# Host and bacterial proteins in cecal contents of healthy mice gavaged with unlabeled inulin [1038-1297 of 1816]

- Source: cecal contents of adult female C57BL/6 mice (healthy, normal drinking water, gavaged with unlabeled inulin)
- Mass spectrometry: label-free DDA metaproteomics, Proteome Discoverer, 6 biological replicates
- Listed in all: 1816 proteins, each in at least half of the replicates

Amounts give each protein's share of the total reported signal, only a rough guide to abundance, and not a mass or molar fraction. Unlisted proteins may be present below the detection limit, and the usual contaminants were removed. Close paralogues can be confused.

rank	gene	protein	organism	amount (ppm)	found_in
1038	A4V02_12640	Ketol-acid reductoisomerase	Muribaculum intestinale	51	6/6
1039	gatB	Aspartyl/glutamyl-tRNA(Asn/Gln) amidotransferase subunit B	Dubosiella newyorkensis	50	5/6
1040	BO225_04010	dTDP-4-dehydrorhamnose reductase	Dubosiella newyorkensis	50	5/6
1041	argS	Arginine--tRNA ligase	Dubosiella newyorkensis	49	6/6
1042	Ces1	Liver carboxylesterase 1	Mus musculus	49	6/6
1043	BO225_10750	Oxidoreductase	Dubosiella newyorkensis	49	6/6
1044	Pfn1	Profilin-1	Mus musculus	49	6/6
1045	gpsA	Glycerol-3-phosphate dehydrogenase	Dubosiella newyorkensis	49	6/6
1046	Lamp2	Lysosome-associated membrane glycoprotein 2	Mus musculus	49	6/6
1047	EZ315_03850	3-phosphoglycerate dehydrogenase	Duncaniella freteri	49	6/6
1048	Psmc1	26S proteasome regulatory subunit 4	Mus musculus	49	6/6
1049	sucD	Succinate--CoA ligase	Akkermansia muciniphila	48	6/6
1050	BO225_00040	Ribose 5-phosphate isomerase B	Dubosiella newyorkensis	48	5/6
1051	Epx	Eosinophil peroxidase	Mus musculus	48	6/6
1052	Agr2	Anterior gradient protein 2 homolog	Mus musculus	48	6/6
1053	Apoe	Apolipoprotein E	Mus musculus	48	6/6
1054	Srrt	Serrate RNA effector molecule homolog	Mus musculus	48	6/6
1055	Akr1a1	Aldo-keto reductase family 1 member A1	Mus musculus	48	6/6
1056	Itgam	Integrin alpha-M	Mus musculus	47	6/6
1057	EZ315_02835	Bifunctional 4-hydroxy-2-oxoglutarate aldolase/2-dehydro-3-deoxy-phosphogluconate aldolase	Duncaniella freteri	47	5/6
1058	Gsto1	Glutathione S-transferase omega-1	Mus musculus	47	6/6
1059	purA	Adenylosuccinate synthetase	Duncaniella freteri	47	6/6
1060	BO225_10845	YhcH/YjgK/YiaL family protein	Dubosiella newyorkensis	47	5/6
1061	A4V02_04810	Acyl-CoA dehydrogenase	Muribaculum intestinale	47	6/6
1062	Rpl10	Large ribosomal subunit protein uL16	Mus musculus	46	6/6
1063	Sarnp	SAP domain-containing ribonucleoprotein	Mus musculus	46	6/6
1064	A4V02_02170	4-alpha-glucanotransferase	Muribaculum intestinale	46	6/6
1065	purL	Phosphoribosylformylglycinamidine synthase	Bacteroides fragilis	46	6/6
1066	Gc	Vitamin D-binding protein	Mus musculus	46	6/6
1067	BT_2741	Sigma-54 modulation protein	Bacteroides thetaiotaomicron	46	6/6
1068	Tuba4a	Tubulin alpha-4A chain	Mus musculus	45	6/6
1069	BO225_07655	ABC transporter	Dubosiella newyorkensis	45	5/6
1070	Amuc_0865	Rubrerythrin	Akkermansia muciniphila	45	5/6
1071	Cct7	T-complex protein 1 subunit eta	Mus musculus	45	6/6
1072	Hmgcl	Hydroxymethylglutaryl-CoA lyase, mitochondrial	Mus musculus	45	6/6
1073	Fh	Fumarate hydratase, mitochondrial	Mus musculus	45	6/6
1074	Gnb1	Guanine nucleotide-binding protein G(I)/G(S)/G(T) subunit beta-1	Mus musculus	45	6/6
1075	Glud1	Glutamate dehydrogenase 1, mitochondrial	Mus musculus	45	6/6
1076	P01636	Ig kappa chain V-V region MOPC 149	Mus musculus	44	6/6
1077	BO225_07040	Metal-dependent carboxypeptidase	Dubosiella newyorkensis	44	6/6
1078	Lyz2	Lysozyme C-2	Mus musculus	44	6/6
1079	rpsH	30S ribosomal protein S8	Akkermansia muciniphila	44	6/6
1080	dnaK	Chaperone protein DnaK	Coprobacter secundus	44	5/6
1081	BO225_01985	HTH cro/C1-type domain-containing protein	Dubosiella newyorkensis	44	5/6
1082	Capzb	F-actin-capping protein subunit beta	Mus musculus	44	6/6
1083	Lgals2	Galectin-2	Mus musculus	44	6/6
1084	Lima1	LIM domain and actin-binding protein 1	Mus musculus	44	6/6
1085	A4V02_01445	SusC/RagA family protein	Muribaculum intestinale	44	5/6
1086	Ube2m	NEDD8-conjugating enzyme Ubc12	Mus musculus	43	5/6
1087	BO225_07595	Cupin	Dubosiella newyorkensis	43	5/6
1088	BT_1285	Endo-beta-N-acetylglucosaminidase	Bacteroides thetaiotaomicron	43	4/6
1089	Atp5f1d	ATP synthase F(1) complex subunit delta, mitochondrial	Mus musculus	43	6/6
1090	BO225_00760	Tripeptide aminopeptidase	Dubosiella newyorkensis	43	6/6
1091	Hadh	Hydroxyacyl-coenzyme A dehydrogenase, mitochondrial	Mus musculus	43	6/6
1092	rplM	50S ribosomal protein L13	Bacteroides thetaiotaomicron	43	5/6
1093	BO225_09140	Acetolactate synthase	Dubosiella newyorkensis	43	5/6
1094	Atic	Bifunctional purine biosynthesis protein ATIC	Mus musculus	42	6/6
1095	Mat2a	S-adenosylmethionine synthase isoform type-2	Mus musculus	42	6/6
1096	Ces2e	Pyrethroid hydrolase Ces2e	Mus musculus	42	6/6
1097	BO225_08955	2,3,4,5-tetrahydropyridine-2,6-dicarboxylate N-acetyltransferase	Dubosiella newyorkensis	42	5/6
1098	EZ315_00950	4-alpha-glucanotransferase	Duncaniella freteri	42	6/6
1099	A4V02_02585	Nucleotidyltransferase	Muribaculum intestinale	42	6/6
1100	Got2	Aspartate aminotransferase, mitochondrial	Mus musculus	42	6/6
1101	BO225_04140	6-phospho-beta-glucosidase	Dubosiella newyorkensis	42	6/6
1102	S100a10	Protein S100-A10	Mus musculus	42	6/6
1103	Anp32a	Acidic leucine-rich nuclear phosphoprotein 32 family member A	Mus musculus	41	6/6
1104	Amuc_1317	Polymer-forming cytoskeletal protein	Akkermansia muciniphila	41	5/6
1105	SAMN05216446_0014	Phosphoribosylaminoimidazolecarboxamide formyltransferase / IMP cyclohydrolase	Parafannyhessea umbonata	41	6/6
1106	Gnb2	Guanine nucleotide-binding protein G(I)/G(S)/G(T) subunit beta-2	Mus musculus	41	6/6
1107	Hnrnpm	Heterogeneous nuclear ribonucleoprotein M	Mus musculus	41	6/6
1108	fucI	L-fucose isomerase	Duncaniella freteri	41	6/6
1109	Psma6	Proteasome subunit alpha type-6	Mus musculus	41	6/6
1110	A4V02_02665	Alpha-glucan phosphorylase	Muribaculum intestinale	41	6/6
1111	Lcn2	Neutrophil gelatinase-associated lipocalin	Mus musculus	40	6/6
1112	purM	Phosphoribosylformylglycinamidine cyclo-ligase	Dubosiella newyorkensis	40	5/6
1113	BO225_03615	UPF0210 protein BO225_03615	Dubosiella newyorkensis	40	5/6
1114	Mbl2	Mannose-binding protein C	Mus musculus	40	5/6
1115	Sptbn1	Spectrin beta chain, non-erythrocytic 1	Mus musculus	40	5/6
1116	Ctsb	Cathepsin B	Mus musculus	40	6/6
1117	Klkb1	Plasma kallikrein	Mus musculus	40	6/6
1118	Idh3a	Isocitrate dehydrogenase [NAD] subunit alpha, mitochondrial	Mus musculus	39	5/6
1119	BT_4246	SusD homolog	Bacteroides thetaiotaomicron	39	6/6
1120	Iqgap1	Ras GTPase-activating-like protein IQGAP1	Mus musculus	39	5/6
1121	BO225_09395	Cysteine desulfurase	Dubosiella newyorkensis	39	6/6
1122	obgE	GTPase Obg	Dubosiella newyorkensis	39	5/6
1123	BT_3182	Rubrerythrin	Bacteroides thetaiotaomicron	39	5/6
1124	BO225_09405	Fe-S cluster assembly protein SufB	Dubosiella newyorkensis	38	5/6
1125	uxaC	Uronate isomerase	Duncaniella freteri	38	5/6
1126	ilvC	Ketol-acid reductoisomerase	Duncaniella freteri	38	4/6
1127	A4V02_11050	Formyl-CoA:oxalate CoA-transferase	Muribaculum intestinale	38	5/6
1128	cmk	Cytidylate kinase	Dubosiella newyorkensis	38	5/6
1129	asnS	Asparagine--tRNA ligase	Dubosiella newyorkensis	38	4/6
1130	Lmnb1	Lamin-B1	Mus musculus	38	6/6
1131	Anxa3	Annexin A3	Mus musculus	38	6/6
1132	BO225_10785	Thioredoxin	Dubosiella newyorkensis	38	5/6
1133	BO225_07775	Flavodoxin-like domain-containing protein	Dubosiella newyorkensis	38	4/6
1134	Amuc_1687	OMP_b-brl domain-containing protein	Akkermansia muciniphila	38	6/6
1135	apt	Adenine phosphoribosyltransferase	Dubosiella newyorkensis	38	5/6
1136	BO225_05640	Single-stranded DNA-binding protein	Dubosiella newyorkensis	38	6/6
1137	Ggh	Gamma-glutamyl hydrolase	Mus musculus	37	5/6
1138	Gmfg	Glia maturation factor gamma	Mus musculus	37	5/6
1139	carB	Carbamoyl-phosphate synthase (glutamine-hydrolyzing)	Muribaculum intestinale	37	6/6
1140	asnA	Aspartate--ammonia ligase	Dubosiella newyorkensis	37	5/6
1141	EZ315_03895	Phosphorylase	Duncaniella freteri	37	6/6
1142	BO225_04560	Glutamate synthase (NADPH), homotetrameric	Dubosiella newyorkensis	37	6/6
1143	BO225_05665	J domain-containing protein	Dubosiella newyorkensis	37	5/6
1144	BO225_00315	bPH_1 domain-containing protein	Dubosiella newyorkensis	37	5/6
1145	Acads	Short-chain specific acyl-CoA dehydrogenase, mitochondrial	Mus musculus	37	5/6
1146	Obp1b	Odorant-binding protein 1b	Mus musculus	37	6/6
1147	BT_1043	SusD homolog	Bacteroides thetaiotaomicron	36	6/6
1148	Orm1	Alpha-1-acid glycoprotein 1	Mus musculus	36	6/6
1149	BO225_05680	EDD domain protein	Dubosiella newyorkensis	36	6/6
1150	rplY	50S ribosomal protein L25	Bacteroides xylanisolvens	36	4/6
1151	BT_3692	Phosphate acetyltransferase	Bacteroides thetaiotaomicron	36	6/6
1152	Ngp	Neutrophilic granule protein	Mus musculus	36	6/6
1153	Tcp1	T-complex protein 1 subunit alpha	Mus musculus	36	5/6
1154	kbl	2-amino-3-ketobutyrate coenzyme A ligase	Bacteroides xylanisolvens	36	6/6
1155	Amuc_1282	Peptidyl-prolyl cis-trans isomerase	Akkermansia muciniphila	36	6/6
1156	clpB	Chaperone protein ClpB	Muribaculum intestinale	36	6/6
1157	BO225_07470	AsnC family transcriptional regulator	Dubosiella newyorkensis	36	5/6
1158	Nucb1	Nucleobindin-1	Mus musculus	36	5/6
1159	Sfpq	Splicing factor, proline- and glutamine-rich	Mus musculus	36	6/6
1160	infC	Translation initiation factor IF-3	Akkermansia muciniphila	36	6/6
1161	Rps15a	Small ribosomal subunit protein uS8	Mus musculus	36	5/6
1162	Dpp3	Dipeptidyl peptidase 3	Mus musculus	35	6/6
1163	Gstm1	Glutathione S-transferase Mu 1	Mus musculus	35	5/6
1164	BO225_09620	UDP-galactopyranose mutase	Dubosiella newyorkensis	35	5/6
1165	Anxa11	Annexin A11	Mus musculus	35	6/6
1166	Serpinf2	Alpha-2-antiplasmin	Mus musculus	35	6/6
1167	Pon1	Serum paraoxonase/arylesterase 1	Mus musculus	35	6/6
1168	rplR	50S ribosomal protein L18	Enterobacter cloacae	35	6/6
1169	Aldob	Fructose-bisphosphate aldolase B	Mus musculus	35	6/6
1170	mutA	Methylmalonyl-CoA mutase	Muribaculum intestinale	35	5/6
1171	kbl	2-amino-3-ketobutyrate coenzyme A ligase	Akkermansia muciniphila	35	6/6
1172	secA	Protein translocase subunit SecA	Duncaniella freteri	35	6/6
1173	Slc44a4	Choline transporter-like protein 4	Mus musculus	35	6/6
1174	BO225_04855	FtsA domain-containing protein	Dubosiella newyorkensis	34	4/6
1175	rpsO	Small ribosomal subunit protein uS15	Akkermansia muciniphila	34	6/6
1176	A4V02_11395	TonB-dependent receptor plug domain-containing protein	Muribaculum intestinale	34	6/6
1177	EZ315_03385	TPR_REGION domain-containing protein	Duncaniella freteri	34	6/6
1178	BO225_06470	DEAD/DEAH box helicase	Dubosiella newyorkensis	34	5/6
1179	murA	UDP-N-acetylglucosamine 1-carboxyvinyltransferase	Dubosiella newyorkensis	34	6/6
1180	Amuc_0200	Methylmalonyl-CoA epimerase	Akkermansia muciniphila	34	5/6
1181	Chmp2a	Charged multivesicular body protein 2a	Mus musculus	34	5/6
1182	SAMN04489758_13510	Peptidase M60, enhancin and enhancin-like	Thomasclavelia cocleata	34	5/6
1183	Amuc_1703	Ferritin	Akkermansia muciniphila	34	5/6
1184	Chia	Acidic mammalian chitinase	Mus musculus	34	4/6
1185	BO225_11715	Short-chain dehydrogenase/reductase	Dubosiella newyorkensis	34	5/6
1186	rplY	Large ribosomal subunit protein bL25	Akkermansia muciniphila	34	5/6
1187	Hnrnpa2b1	Heterogeneous nuclear ribonucleoproteins A2/B1	Mus musculus	33	6/6
1188	Psmc3	26S proteasome regulatory subunit 6A	Mus musculus	33	5/6
1189	Sptan1	Spectrin alpha chain, non-erythrocytic 1	Mus musculus	33	6/6
1190	Myo1a	Unconventional myosin-Ia	Mus musculus	33	6/6
1191	rplW	50S ribosomal protein L23	Bacteroides finegoldii	33	4/6
1192	hisS	Histidine--tRNA ligase	Dubosiella newyorkensis	33	3/6
1193	BO225_10840	Sugar kinase	Dubosiella newyorkensis	33	6/6
1194	Amuc_0405	Outer membrane chaperone Skp (OmpH)	Akkermansia muciniphila	32	6/6
1195	BO225_08390	IreB family regulatory phosphoprotein	Dubosiella newyorkensis	32	4/6
1196	BO225_06430	DUF1643 domain-containing protein	Dubosiella newyorkensis	32	4/6
1197	Pafah1b1	Platelet-activating factor acetylhydrolase IB subunit beta	Mus musculus	32	6/6
1198	A4V02_06835	6-carboxy-5,6,7,8-tetrahydropterin synthase	Muribaculum intestinale	32	6/6
1199	BO225_07810	Homoserine dehydrogenase	Dubosiella newyorkensis	32	6/6
1200	Tuba1a	Tubulin alpha-1A chain	Mus musculus	32	6/6
1201	Wdr1	WD repeat-containing protein 1	Mus musculus	32	6/6
1202	clpP	ATP-dependent Clp protease proteolytic subunit	Muribaculum intestinale	32	6/6
1203	Nono	Non-POU domain-containing octamer-binding protein	Mus musculus	32	6/6
1204	BO225_00745	LacX protein	Dubosiella newyorkensis	32	6/6
1205	Phgdh	D-3-phosphoglycerate dehydrogenase	Mus musculus	32	6/6
1206	Tff2	Trefoil factor 2	Mus musculus	31	5/6
1207	Idh1	Isocitrate dehydrogenase [NADP] cytoplasmic	Mus musculus	31	6/6
1208	Itih3	Inter-alpha-trypsin inhibitor heavy chain H3	Mus musculus	31	6/6
1209	Amuc_0948	N-acetylglucosamine-6-phosphate deacetylase	Akkermansia muciniphila	31	6/6
1210	rpmA	50S ribosomal protein L27	Dubosiella newyorkensis	31	5/6
1211	aspS	Aspartate--tRNA ligase	Dubosiella newyorkensis	31	5/6
1212	Rps8	Small ribosomal subunit protein eS8	Mus musculus	31	5/6
1213	Mme	Neprilysin	Mus musculus	31	6/6
1214	Tspan8	Tetraspanin-8	Mus musculus	31	5/6
1215	Cybb	NADPH oxidase 2	Mus musculus	30	5/6
1216	Aldh2	Aldehyde dehydrogenase, mitochondrial	Mus musculus	30	6/6
1217	Uqcrb	Cytochrome b-c1 complex subunit 7	Mus musculus	30	6/6
1218	Grpel1	GrpE protein homolog 1, mitochondrial	Mus musculus	30	6/6
1219	UUU_28810	D-galactose-binding periplasmic protein	Klebsiella pneumoniae	30	5/6
1220	rplQ	Large ribosomal subunit protein bL17	Akkermansia muciniphila	30	5/6
1221	BO225_04125	Hydrolase	Dubosiella newyorkensis	30	5/6
1222	Gda	Guanine deaminase	Mus musculus	30	6/6
1223	Hsp90aa1	Heat shock protein HSP 90-alpha	Mus musculus	30	5/6
1224	Actn1	Alpha-actinin-1	Mus musculus	30	6/6
1225	BO225_02860	N-acetyltransferase domain-containing protein	Dubosiella newyorkensis	30	5/6
1226	Mapk3	Mitogen-activated protein kinase 3	Mus musculus	30	4/6
1227	Scp2	Sterol carrier protein 2	Mus musculus	30	5/6
1228	BO225_08760	NifU family protein	Dubosiella newyorkensis	29	5/6
1229	Gnai2	Guanine nucleotide-binding protein G(i) subunit alpha-2	Mus musculus	29	6/6
1230	Rpl29	Large ribosomal subunit protein eL29	Mus musculus	29	6/6
1231	Amuc_0691	Thioredoxin	Akkermansia muciniphila	29	5/6
1232	greA	Transcription elongation factor GreA	Duncaniella freteri	29	5/6
1233	Cnn2	Calponin-2	Mus musculus	29	6/6
1234	Hmgb2	High mobility group protein B2	Mus musculus	29	6/6
1235	Ak2	Adenylate kinase 2, mitochondrial	Mus musculus	29	3/6
1236	ftsZ	Cell division protein FtsZ	Parafannyhessea umbonata	29	5/6
1237	carB	Carbamoyl-phosphate synthase (glutamine-hydrolyzing)	Bacteroides salyersiae	29	6/6
1238	tpx	Thiol peroxidase	Bacteroides thetaiotaomicron	29	6/6
1239	Elane	Neutrophil elastase	Mus musculus	29	6/6
1240	Bsg	Basigin	Mus musculus	29	6/6
1241	Chi3l1	Chitinase-3-like protein 1	Mus musculus	28	5/6
1242	ECL_03081	Alkyl hydroperoxide reductase C	Enterobacter cloacae	28	6/6
1243	rpsF	30S ribosomal protein S6	Muribaculum intestinale	28	5/6
1244	asnS	Asparagine--tRNA ligase	Muribaculum intestinale	28	4/6
1245	Hsd17b10	3-hydroxyacyl-CoA dehydrogenase type-2	Mus musculus	28	6/6
1246	rplW	50S ribosomal protein L23	Muribaculum intestinale	28	3/6
1247	E5333_03885	Alpha-amylase	Muribaculum intestinale	28	6/6
1248	BO225_08625	GTP-binding protein TypA	Dubosiella newyorkensis	27	6/6
1249	EZ315_00955	Glycosyltransferase family 1 protein	Duncaniella freteri	27	4/6
1250	Amuc_1411	Uncharacterized protein	Akkermansia muciniphila	27	6/6
1251	A4V02_03005	TPR_REGION domain-containing protein	Muribaculum intestinale	27	4/6
1252	Ncf1	Neutrophil cytosol factor 1	Mus musculus	27	6/6
1253	Septin7	Septin-7	Mus musculus	27	4/6
1254	rpsF	30S ribosomal protein S6	Bacteroides salyersiae	27	4/6
1255	Idh2	Isocitrate dehydrogenase [NADP], mitochondrial	Mus musculus	27	6/6
1256	Hspe1	10 kDa heat shock protein, mitochondrial	Mus musculus	27	5/6
1257	BT_0766	Tetratricopeptide repeat protein	Bacteroides thetaiotaomicron	27	6/6
1258	valS	Valine--tRNA ligase	Dubosiella newyorkensis	27	6/6
1259	Ssb	Lupus La protein homolog	Mus musculus	27	6/6
1260	EZ315_02105	Plasmid pRiA4b Orf3-like domain-containing protein	Duncaniella freteri	27	6/6
1261	Cct5	T-complex protein 1 subunit epsilon	Mus musculus	27	6/6
1262	BO225_03620	Arginine-binding protein	Dubosiella newyorkensis	27	4/6
1263	rplW	Large ribosomal subunit protein uL23	Akkermansia muciniphila	26	5/6
1264	C8g	Complement component C8 gamma chain	Mus musculus	26	6/6
1265	sucC	Succinate--CoA ligase [ADP-forming] subunit beta	Akkermansia muciniphila	26	5/6
1266	Rcc2	Protein RCC2	Mus musculus	26	6/6
1267	Cfb	Complement factor B	Mus musculus	26	6/6
1268	Apar_0600	Phosphoenolpyruvate-protein phosphotransferase	Lancefieldella parvula	26	5/6
1269	ychF	Ribosome-binding ATPase YchF	Dubosiella newyorkensis	26	5/6
1270	raiA	Ribosomal subunit interface protein	Muribaculum intestinale	25	6/6
1271	A4V02_06700	Thioredoxin	Muribaculum intestinale	25	6/6
1272	Acadm	Medium-chain specific acyl-CoA dehydrogenase, mitochondrial	Mus musculus	25	6/6
1273	purH	Bifunctional purine biosynthesis protein PurH	Muribaculum intestinale	25	6/6
1274	Tfrc	Transferrin receptor protein 1	Mus musculus	25	6/6
1275	Rps14	Small ribosomal subunit protein uS11	Mus musculus	25	6/6
1276	cobB	NAD-dependent protein deacetylase	Dubosiella newyorkensis	25	5/6
1277	Psma3	Proteasome subunit alpha type-3	Mus musculus	25	6/6
1278	BO225_02940	RNA-binding protein	Dubosiella newyorkensis	25	5/6
1279	BO225_02145	Hypoxanthine phosphoribosyltransferase	Dubosiella newyorkensis	25	5/6
1280	Aprt	Adenine phosphoribosyltransferase	Mus musculus	25	5/6
1281	Qsox1	Sulfhydryl oxidase 1	Mus musculus	25	6/6
1282	Elob	Elongin-B	Mus musculus	25	6/6
1283	ddl	D-alanine--D-alanine ligase	Dubosiella newyorkensis	24	5/6
1284	Mrpl12	Large ribosomal subunit protein bL12m	Mus musculus	24	3/6
1285	BO225_08010	Uncharacterized protein	Dubosiella newyorkensis	24	5/6
1286	rpsF	Small ribosomal subunit protein bS6	Akkermansia muciniphila	24	4/6
1287	Stxbp2	Syntaxin-binding protein 2	Mus musculus	24	6/6
1288	Ugp2	UTP--glucose-1-phosphate uridylyltransferase	Mus musculus	24	6/6
1289	Eef1d	Elongation factor 1-delta	Mus musculus	24	4/6
1290	der	GTPase Der	Dubosiella newyorkensis	24	5/6
1291	Amuc_0031	NTP_transferase domain-containing protein	Akkermansia muciniphila	24	5/6
1292	Amuc_0994	3-oxoacyl-[acyl-carrier-protein] reductase	Akkermansia muciniphila	24	3/6
1293	Hcls1	Hematopoietic lineage cell-specific protein	Mus musculus	24	6/6
1294	Ranbp1	Ran-specific GTPase-activating protein	Mus musculus	24	5/6
1295	BO225_02620	Anaerobic ribonucleoside-triphosphate reductase	Dubosiella newyorkensis	24	6/6
1296	Apoc1	Apolipoprotein C-I	Mus musculus	23	5/6
1297	Amuc_0468	Transcriptional regulator, DeoR family	Akkermansia muciniphila	23	6/6